Proteins in whole semen from healthy fertile men (1 to 359 of 719)

Semen was collected from healthy fertile men who had no history of COVID-19 and were seronegative for SARS-CoV-2 antibodies. They served as the controls in a study of men who had recovered from the infection. Semen combines sperm with secretions from the testis, epididymis, seminal vesicles, prostate and bulbourethral glands. The samples were liquefied, heat-treated at 56 °C, and their proteins were precipitated with ethanol and solubilised in urea before digestion.

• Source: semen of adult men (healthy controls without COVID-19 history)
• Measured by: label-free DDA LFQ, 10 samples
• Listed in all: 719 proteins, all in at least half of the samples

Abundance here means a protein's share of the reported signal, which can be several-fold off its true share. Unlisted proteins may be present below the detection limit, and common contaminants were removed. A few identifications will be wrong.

• SEMG1  230000 ppm
• SEMG2  150000 ppm
• KLK3  80000 ppm
• ACP3  78000 ppm
• CLU  42000 ppm
• LTF  38000 ppm
• CRISP1  29000 ppm
• ALB  27000 ppm
• PGC  21000 ppm
• AZGP1  16000 ppm
• NPC2  15000 ppm
• MSMB  13000 ppm
• PAEP  12000 ppm
• MUC6  10000 ppm
• FN1  10000 ppm
• LGALS3BP  8400 ppm
• TIMP1  6000 ppm
• CPE  5600 ppm
• QSOX1  5200 ppm
• SERPINA1  5100 ppm
• WFDC2  4700 ppm
• PSAP  4700 ppm
• ECM1  4300 ppm
• SERPINA5  3800 ppm
• IGHG1  3700 ppm
• ACTG1  3700 ppm
• CST3  3100 ppm
• RNASET2  3000 ppm
• KLK2  2900 ppm
• IGKC  2800 ppm
• ANPEP  2200 ppm
• MIF  2100 ppm
• PTGDS  2100 ppm
• LAMA5  2100 ppm
• LPL  2100 ppm
• CD177  2100 ppm
• VWA1  2000 ppm
• RNASE1  2000 ppm
• TF  2000 ppm
• HSP90B1  1900 ppm
• NUCB2  1900 ppm
• IGHG2  1900 ppm
• SLPI  1800 ppm
• CFL1  1800 ppm
• CD9  1700 ppm
• GAPDH  1600 ppm
• IGLC3/IGLC2  1500 ppm
• TPI1  1400 ppm
• PDE5A  1400 ppm
• MME  1300 ppm
• CTSD  1300 ppm
• HSP90AA1  1300 ppm
• SOD1  1300 ppm
• MMP2  1300 ppm
• COL11A2  1200 ppm, found in 7 of 10
• ORM1  1200 ppm
• UBA52/RPS27A/UBB/…  1200 ppm
• YWHAE  1200 ppm
• CKB  1200 ppm
• TGM4  1200 ppm
• LDHC  1200 ppm
• PSCA  1100 ppm, found in 7 of 10
• HPX  1100 ppm
• PRSS8  1100 ppm
• CAMP  980 ppm
• PPIB  910 ppm
• PEBP1  910 ppm
• TPP1  890 ppm
• HEXB  870 ppm
• ALDOA  830 ppm
• IDH1  830 ppm
• TSPAN1  830 ppm
• SERPINF2  820 ppm
• FSTL1  810 ppm
• EEF1A1P5/EEF1A2  800 ppm
• PRDX1  800 ppm
• CD59  780 ppm
• H2BC1  780 ppm, found in 9 of 10
• TUBB4B/TUBB4A  780 ppm
• IGHA1  770 ppm
• SIL1  750 ppm
• ENO1  740 ppm
• LCP1  740 ppm
• SOD3  740 ppm
• PGK1  720 ppm
• CALM3/CALM2/CALM1  700 ppm
• H2AC1/H2AX  690 ppm
• PARK7  690 ppm
• KLK11  680 ppm
• PEBP4  670 ppm
• TUBA3C/TUBA3D/TUBA3E  660 ppm
• PLA1A  660 ppm
• FUCA1  660 ppm
• LRG1  650 ppm
• NUCB1  640 ppm
• ANXA5  640 ppm
• HSPB1  640 ppm
• LGMN  620 ppm
• CST4  620 ppm
• DPP4  610 ppm
• CUTA  600 ppm
• TMPRSS2  590 ppm
• GGT3P  590 ppm
• HSPA5  590 ppm
• PRDX6  590 ppm
• TWSG1  590 ppm
• ELSPBP1  580 ppm, found in 9 of 10
• LAMC1  580 ppm
• PIGR  580 ppm
• ANXA1  570 ppm
• LSAMP  570 ppm
• CTSB  570 ppm
• HSPA1B/HSPA1A  560 ppm
• ASAH1  560 ppm
• TIMP2  560 ppm
• CPZ  550 ppm
• ORM2  550 ppm
• DCXR  550 ppm
• MSLN  540 ppm
• PRDX2  540 ppm
• PKM  530 ppm
• SPINK2  530 ppm
• LAMB2  500 ppm
• GAA  500 ppm
• SERPING1  490 ppm
• PTPRS  490 ppm
• ACE  490 ppm
• CD38  480 ppm
• IGHG4  460 ppm
• COL18A1  450 ppm
• PGAM2  450 ppm
• EDDM3B  450 ppm, found in 8 of 10
• HSPA2  430 ppm
• RNASE4  410 ppm
• SDCBP  400 ppm
• SPANXB1  400 ppm
• SMPD1  400 ppm
• HSPA13  380 ppm
• LIPG  380 ppm
• PLA2G2A  380 ppm
• HEXA  370 ppm
• CTSL  360 ppm
• ADAMTS1  360 ppm
• APP  360 ppm
• YWHAZ  360 ppm
• APLP2  360 ppm, found in 9 of 10
• PDCD6IP  360 ppm
• H2AC20/H2AC18/H2AC14/…  350 ppm
• GOLM1  350 ppm
• DBI  350 ppm
• FASN  350 ppm
• MDH1  350 ppm
• HSPA8  340 ppm
• MATN2  340 ppm
• NBL1  340 ppm, found in 8 of 10
• CPM  330 ppm
• C3  330 ppm
• AKAP4  330 ppm
• SERPINA3  330 ppm
• PFN1  330 ppm
• CES5A  320 ppm
• ACR  320 ppm
• SDF4  310 ppm
• ADGRG2  310 ppm
• GLG1  310 ppm
• GLO1  310 ppm
• PPIA  310 ppm
• FMOD  310 ppm
• MGAM  300 ppm
• CRISP3  300 ppm
• ANXA2/ANXA2P2  300 ppm
• SLC44A4  300 ppm, found in 8 of 10
• SCPEP1  300 ppm
• LAMP2  300 ppm
• GANAB  300 ppm
• FAM3B  290 ppm
• GLA  290 ppm
• H4C1  290 ppm
• VTN  290 ppm
• ARHGDIA  280 ppm
• ALDH1A1  280 ppm, found in 9 of 10
• S100A11  280 ppm
• ANG  280 ppm
• RAB3D  280 ppm
• OS9  280 ppm
• CALR  280 ppm
• PLOD1  280 ppm
• SHISA5  270 ppm
• APOH  270 ppm
• GPI  270 ppm
• LDHA  270 ppm
• PDIA3  270 ppm
• DPP7  260 ppm
• CAP1  250 ppm
• RAB3B  250 ppm
• DAG1  250 ppm
• CD109  250 ppm
• AGT  250 ppm
• H3-3A/H3-5  250 ppm
• SIAE  240 ppm
• GC  240 ppm
• ATRN  240 ppm
• CFB  230 ppm
• PRKAR2A  230 ppm
• GDI2  230 ppm
• ACRBP  230 ppm
• CLSTN1  230 ppm
• NAGLU  230 ppm
• HSP90AB1  230 ppm
• TTR  230 ppm
• MXRA5  220 ppm
• FOLH1/FOLH1B  220 ppm
• PDIA6  220 ppm
• VCP  220 ppm
• PATE1  220 ppm
• GSTM3  220 ppm
• SPON2  220 ppm
• LDHB  220 ppm
• IGHG3  210 ppm
• C4A  210 ppm
• RAB2A  210 ppm
• IGF2R  210 ppm
• IGFBP2  210 ppm
• SPOCK1  210 ppm
• PGK2  210 ppm
• MINPP1  210 ppm
• NEU1  200 ppm
• LAMP1  200 ppm
• ARSA  200 ppm
• AHSG  200 ppm
• FBP1  200 ppm
• PRCP  200 ppm
• PRDX5  200 ppm
• TFF3  190 ppm, found in 9 of 10
• PGAM1  190 ppm, found in 9 of 10
• PSMA6  190 ppm, found in 9 of 10
• AGRN  190 ppm
• CANT1  190 ppm
• IGFBP4  190 ppm
• CA2  190 ppm
• CPVL  190 ppm
• FBLN2  180 ppm, found in 8 of 10
• PRDX4  180 ppm, found in 9 of 10
• UBA1  180 ppm
• MENT  180 ppm
• ZG16B  180 ppm
• RAB27A  180 ppm
• ACLY  180 ppm
• TUBA4A  180 ppm
• ALDH9A1  170 ppm
• HINT1  170 ppm
• NPNT  170 ppm
• GLB1  170 ppm
• IGFBP5  170 ppm, found in 8 of 10
• PI15  170 ppm, found in 8 of 10
• ODF1  170 ppm
• CLN5  170 ppm
• LIFR  170 ppm, found in 9 of 10
• DPEP3  170 ppm, found in 9 of 10
• MYH9  170 ppm
• CD14  170 ppm
• RAB27B  160 ppm
• ADH5  160 ppm
• TXN  160 ppm, found in 9 of 10
• SPINT1  160 ppm
• SELENBP1  160 ppm
• CPQ  160 ppm
• IMPA1  160 ppm
• SYNE1  160 ppm, found in 7 of 10
• GM2A  160 ppm
• P4HB  160 ppm
• DYNLL1  160 ppm, found in 7 of 10
• TSPAN6  160 ppm, found in 9 of 10
• PDE3B  160 ppm, found in 7 of 10
• ALDOC  150 ppm
• GOT1  150 ppm
• TEX101  150 ppm, found in 8 of 10
• GSN  150 ppm
• ACTN4  150 ppm
• SERPINB6  150 ppm
• TSPAN8  150 ppm, found in 7 of 10
• EEF2  150 ppm
• ERAP1  150 ppm, found in 7 of 10
• CORO1B  140 ppm
• RAB8A  140 ppm
• CP  140 ppm
• AKR1A1  140 ppm
• ACAT2  140 ppm
• HYOU1  140 ppm
• MT1M/MT1X/MT1E/…  130 ppm, found in 7 of 10
• APCS  130 ppm, found in 8 of 10
• CTSH  130 ppm
• SERPINI1  130 ppm
• CRISPLD1  130 ppm
• DDT/DDTL  130 ppm
• GLOD4  130 ppm, found in 9 of 10
• YWHAQ  130 ppm
• REG3G  130 ppm
• PSMA2  130 ppm
• GLIPR2  130 ppm, found in 9 of 10
• PHGDH  130 ppm
• SMPDL3A  130 ppm
• FUT3/FUT5  120 ppm
• CYB5R2  120 ppm, found in 9 of 10
• PSMA7  120 ppm
• CTBS  120 ppm
• SELENOP  120 ppm
• CCN3  120 ppm, found in 9 of 10
• PLOD3  120 ppm
• CDC42  120 ppm
• SMS  110 ppm
• MYL6  110 ppm
• NRP1  110 ppm
• LYPD3  110 ppm, found in 6 of 10
• DEFB129  110 ppm, found in 8 of 10
• ATP5F1B  110 ppm, found in 7 of 10
• CST6  110 ppm, found in 9 of 10
• DNAJC3  110 ppm
• CTSZ  110 ppm, found in 9 of 10
• GSR  110 ppm
• PSMA4  110 ppm, found in 9 of 10
• PRKAR1A  110 ppm, found in 7 of 10
• PSMB6  110 ppm, found in 8 of 10
• RAB11B  110 ppm
• ITM2B  100 ppm, found in 9 of 10
• CA4  100 ppm
• RAD23B  100 ppm
• ASRGL1  100 ppm, found in 8 of 10
• PPP1R7  100 ppm, found in 9 of 10
• SPESP1  100 ppm, found in 8 of 10
• HSPE1  100 ppm, found in 9 of 10
• A1BG  100 ppm, found in 9 of 10
• GSS  100 ppm, found in 9 of 10
• BSPH1  99 ppm
• PGD  98 ppm
• SPACA3  98 ppm, found in 6 of 10
• FUCA2  98 ppm
• UGP2  98 ppm, found in 7 of 10
• PSMA5  96 ppm, found in 8 of 10
• ZPBP  96 ppm, found in 8 of 10
• COL6A2  95 ppm
• LYZ  95 ppm, found in 9 of 10
• ST13/ST13P4  94 ppm, found in 7 of 10
• AHCY  94 ppm
• CD47  94 ppm, found in 7 of 10
• PTPRF  93 ppm, found in 8 of 10
• SPINT3  93 ppm, found in 7 of 10
• IL6ST  92 ppm, found in 9 of 10
• MUC5B  92 ppm
• QPCT  91 ppm
• PLBD2  91 ppm
• KRT19  91 ppm, found in 5 of 10
• HEBP2  90 ppm
• HTRA1  90 ppm
• GBA1  89 ppm
• RNH1  89 ppm
• RNASE13  89 ppm, found in 8 of 10
• GNS  89 ppm
• SGSH  88 ppm, found in 8 of 10

Secretions of the accessory glands dominate the top of the list: the seminal vesicle semenogelins SEMG1 and SEMG2, which form the coagulum, and the prostate products prostate-specific antigen (KLK3), prostatic acid phosphatase (ACP3) and beta-microseminoprotein (MSMB). Albumin, transferrin and immunoglobulin chains also rank high, reflecting plasma-derived proteins that are normally present in seminal fluid. Sperm-specific proteins such as SPANXB1 rank far lower, consistent with the fluid fraction outweighing the sperm cells. The values are each protein's share of the summed protein signal in a sample, not absolute amounts.